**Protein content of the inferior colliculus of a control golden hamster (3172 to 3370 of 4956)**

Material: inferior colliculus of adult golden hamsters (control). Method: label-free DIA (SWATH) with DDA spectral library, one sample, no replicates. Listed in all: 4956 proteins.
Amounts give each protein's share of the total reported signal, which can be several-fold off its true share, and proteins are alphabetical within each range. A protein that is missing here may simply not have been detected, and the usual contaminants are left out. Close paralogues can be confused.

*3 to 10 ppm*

| gene or accession | description |
| --- | --- |
| A0A1U7Q838 |  |
| A0A1U7Q8Q2 |  |
| A0A1U7QF37 |  |
| A0A1U7QN72 |  |
| A0A1U7QNY1 |  |
| A0A1U7QQL0 |  |
| A0A1U7QUN3 |  |
| A0A1U7QUW7 |  |
| A0A1U7QW28 |  |
| A0A1U7R2H2 |  |
| A0A1U7R9N3 |  |
| A0A1U7RA55 |  |
| A0A1U7RK17 |  |
| A0A1U8BG47 |  |
| A0A1U8BG71 |  |
| A0A1U8BI13 |  |
| A0A1U8CIT7 |  |
| A0A1U8CTK2 |  |
| A0A3Q0CD03 |  |
| A0A3Q0CDG3 |  |
| A0A3Q0CF82 |  |
| A0A3Q0CFJ4 |  |
| A0A3Q0CFQ5 |  |
| A0A3Q0CH93 |  |
| A0A3Q0CHA7 |  |
| A0A3Q0CIC2 |  |
| A0A3Q0CJ48 |  |
| A0A3Q0CJR4 |  |
| A0A3Q0CK36 |  |
| A0A3Q0CKV3 |  |
| A0A3Q0CLY6 |  |
| A0A3Q0CNM0 |  |
| A0A3Q0CP35 |  |
| A0A3Q0CPB3 |  |
| A0A3Q0CPU2 |  |
| A0A3Q0CQI4 |  |
| A0A3Q0CQQ5 |  |
| A0A3Q0CRA9 |  |
| A0A3Q0CRS2 |  |
| A0A3Q0CTJ0 |  |
| A0A3Q0CTZ5 |  |
| A0A3Q0CUS9 |  |
| A0A3Q0CVN2 |  |
| A0A3Q0CVR1 |  |
| A0A3Q0CW34 |  |
| A0A3Q0CXA9 |  |
| A0A3Q0CY36 |  |
| A0A3Q0D0H0 |  |
| A0A3Q0D1E2 |  |
| A0A3Q0D2H9 |  |
| A0A3Q0D4J2 |  |
| A0A3Q0D6E8 |  |
| A0A3Q0D6Q7 |  |
| A0A3Q0D6Y7 |  |
| A0A3Q0D8F2 |  |
| A0A3Q0D8X0 |  |
| A0A3Q0DB99 |  |
| A0A3Q0DCD4 |  |
| Aatk | non-specific serine/threonine protein kinase |
| Abcc4 | Multidrug resistance-associated protein 4 |
| Abraxas2 | BRISC complex subunit Abraxas 2 isoform X1 |
| Acad11 | Acyl-CoA dehydrogenase family member 11 |
| Adar | Double-stranded RNA-specific adenosine deaminase |
| Agap2 | Arf-GAP with GTPase, ANK repeat and PH domain-containing protein 2 |
| Amacr | Alpha-methylacyl-CoA racemase isoform X1 |
| Anapc2 | Anaphase-promoting complex subunit 2 |
| Apbb1 | Amyloid-beta A4 precursor protein-binding family B member 1 isoform X3 |
| Aplp2 | Amyloid-like protein 2 isoform X4 |
| Arih1 | E3 ubiquitin-protein ligase ARIH1 |
| Atxn2l | Ataxin-2-like protein isoform X12 |
| Bcar1 | Breast cancer anti-estrogen resistance protein 1 |
| Bnip1 | Vesicle transport protein SEC20 |
| Ca5b | Carbonic anhydrase |
| Camsap3 | Calmodulin-regulated spectrin-associated protein 3 isoform X2 |
| Cbx5 | Chromobox protein homolog 5 isoform X3 |
| Clptm1 | Cleft lip and palate transmembrane protein 1 |
| Commd3 | COMM domain-containing protein 3 |
| Copg2 | Coatomer subunit gamma |
| Coq8a | Atypical kinase COQ8A, mitochondrial |
| Cpped1 | Serine/threonine-protein phosphatase CPPED1 |
| Crtac1 | Cartilage acidic protein 1 isoform X1 |
| Cuedc2 | CUE domain-containing protein 2 isoform X1 |
| CUNH9orf172 | Apical junction component 1 homolog |
| Dgat1 | O-acyltransferase |
| Dlgap2 | Disks large-associated protein 2 |
| Dmwd | Dystrophia myotonica WD repeat-containing protein isoform X1 |
| Dpcd | Protein DPCD |
| Dvl1 | Segment polarity protein dishevelled homolog DVL-1 isoform X1 |
| Dzip3 | E3 ubiquitin-protein ligase DZIP3 |
| Egfr | Receptor protein-tyrosine kinase |
| Eif2a | Eukaryotic translation initiation factor 2A |
| Eif2b4 | Translation initiation factor eIF2B subunit delta |
| Elfn2 | Protein phosphatase 1 regulatory subunit 29 |
| Emc8 | ER membrane protein complex subunit 8 |
| Epha5 | receptor protein-tyrosine kinase |
| Fam185a | Protein FAM185A isoform X1 |
| Fam210a | Protein FAM210A |
| Fam81a | Protein FAM81A |
| Fhit | Bis(5'-adenosyl)-triphosphatase |
| Fn1 | Fibronectin |
| Fto | Alpha-ketoglutarate-dependent dioxygenase FTO |
| Fundc1 | FUN14 domain-containing protein 1 |
| Gc | Vitamin D-binding protein |
| Ggps1 | Geranylgeranyl pyrophosphate synthase |
| Gnai1 | Guanine nucleotide-binding protein G(i) subunit alpha-1 |
| Grin2b | Glutamate receptor |
| Grm5 | Metabotropic glutamate receptor 5 isoform X1 |
| Hmox1 | Heme oxygenase |
| Iba57 | Iron-sulfur cluster assembly factor IBA57, mitochondrial |
| Inpp5f | Phosphatidylinositide phosphatase SAC2 isoform X2 |
| Irgq | Immunity-related GTPase family Q protein |
| Jakmip2 | Janus kinase and microtubule-interacting protein 2 isoform X1 |
| Jam2 | Junctional adhesion molecule B |
| Kiaa1161 | Myogenesis-regulating glycosidase |
| Kifap3 | Kinesin-associated protein 3 isoform X2 |
| Larp6 | La-related protein 6 isoform X1 |
| Limch1 | LIM and calponin homology domains-containing protein 1 isoform X3 |
| LOC101825331 | Aminopeptidase |
| LOC101826047 | Lanosterol 14-alpha demethylase |
| LOC101826223 | SURF1-like protein |
| LOC101827118 | Protein SCO2 homolog, mitochondrial |
| LOC101834274 | Cytochrome c oxidase assembly factor 7 |
| LOC101836319 | LOW QUALITY PROTEIN: voltage-dependent calcium channel beta subunit-associated regulatory protein |
| LOC101842721 | SAP domain-containing ribonucleoprotein |
| Lsm5 | U6 snRNA-associated Sm-like protein LSm5 |
| M6pr | Cation-dependent mannose-6-phosphate receptor |
| Magi3 | Membrane-associated guanylate kinase, WW and PDZ domain-containing protein 3 |
| Map3k5 | mitogen-activated protein kinase kinase kinase |
| Mettl27 | Methyltransferase-like protein 27 isoform X1 |
| Mfsd6 | Major facilitator superfamily domain-containing protein 6 |
| Mief1 | Mitochondrial dynamics protein MID51 |
| Mindy2 | Ubiquitin carboxyl-terminal hydrolase |
| Mms19 | MMS19 nucleotide excision repair protein |
| Mob2 | MOB kinase activator 2 |
| Mrpl27 | Large ribosomal subunit protein bL27m |
| Mrpl45 | Large ribosomal subunit protein mL45 |
| Mrps18b | Small ribosomal subunit protein mS40 |
| Mrps7 | Small ribosomal subunit protein uS7m |
| Msrb2 | Peptide-methionine (R)-S-oxide reductase |
| Mybbp1a | Myb-binding protein 1A isoform X2 |
| Myo5b | Unconventional myosin-Vb |
| Nacad | NAC-alpha domain-containing protein 1 isoform X1 |
| Nat8l | N-acetylaspartate synthetase |
| Ndufaf7 | Protein arginine methyltransferase NDUFAF7 |
| Ngly1 | Peptide-N(4)-(N-acetyl-beta-glucosaminyl)asparagine amidase |
| Pald1 | Paladin |
| Palm2akap2 | A-kinase anchor protein 2 isoform X3 |
| Parp1 | Poly [ADP-ribose] polymerase |
| Pfkfb2 | 6-phosphofructo-2-kinase/fructose-2,6-bisphosphatase 2 |
| Pigt | GPI transamidase component PIG-T isoform X2 |
| Pkn1 | Serine/threonine-protein kinase N1 |
| Plxnb3 | Plexin-B3 |
| Podxl | Podocalyxin |
| Polr1c | DNA-directed RNA polymerases I and III subunit RPAC1 |
| Ppfibp2 | Liprin-beta-2 isoform X1 |
| Ppp1r12a | Protein phosphatase 1 regulatory subunit |
| Pqbp1 | Polyglutamine-binding protein 1 |
| Prodh | Proline dehydrogenase |
| Psme2 | Proteasome activator complex subunit 2 |
| Rab24 | Ras-related protein Rab-24 |
| Rab33b | small monomeric GTPase |
| Rabl6 | Rab-like protein 6 |
| Ranbp9 | Ran-binding protein 9 |
| Rasa3 | Ras GTPase-activating protein 3 |
| Ric8a | Synembryn |
| Rmc1 | Regulator of MON1-CCZ1 complex |
| Rmdn3 | Regulator of microtubule dynamics protein 3 |
| Rprd1a | Regulation of nuclear pre-mRNA domain-containing protein |
| Rragd | Ras-related GTP-binding protein |
| Scyl1 | N-terminal kinase-like protein |
| Sec61b | Protein transport protein Sec61 subunit beta |
| Serpini1 | Neuroserpin |
| Sf3a2 | Splicing factor 3A subunit 2 |
| Slc22a17 | Solute carrier family 22 member 17 |
| Slc25a19 | Mitochondrial thiamine pyrophosphate carrier |
| Slc30a9 | Proton-coupled zinc antiporter SLC30A9, mitochondrial |
| Slc4a8 | Anion exchange protein |
| Slco1c1 | Solute carrier organic anion transporter family member |
| Smarcd3 | SWI/SNF-related matrix-associated actin-dependent regulator of chromatin subfamily D member 3 isoform X2 |
| Smchd1 | Structural maintenance of chromosomes flexible hinge domain-containing protein 1 |
| SMP30 | Regucalcin |
| Snx18 | Sorting nexin |
| Spg20 | Spartin |
| Spryd4 | SPRY domain-containing protein 4 |
| Tango2 | Transport and Golgi organization protein 2 homolog isoform X2 |
| Tbc1d22a | TBC1 domain family member 22A isoform X1 |
| Tbk1 | Serine/threonine-protein kinase TBK1 |
| Tesc | Calcineurin B homologous protein 3 |
| Tiprl | TIP41-like protein |
| Tmed8 | Protein TMED8 isoform X1 |
| Tmem192 | Transmembrane protein 192 |
| Tmem41a | Transmembrane protein 41A |
| Tspan9 | Tetraspanin-9 isoform X1 |
| Ttc9c | Tetratricopeptide repeat protein 9C |
| Unc13b | Protein unc-13 homolog B isoform X10 |
| Usp10 | Ubiquitin carboxyl-terminal hydrolase |
| Usp13 | Ubiquitin carboxyl-terminal hydrolase |
| Vps36 | Vacuolar protein-sorting-associated protein 36 |
| Znf638 | Zinc finger protein 638 isoform X2 |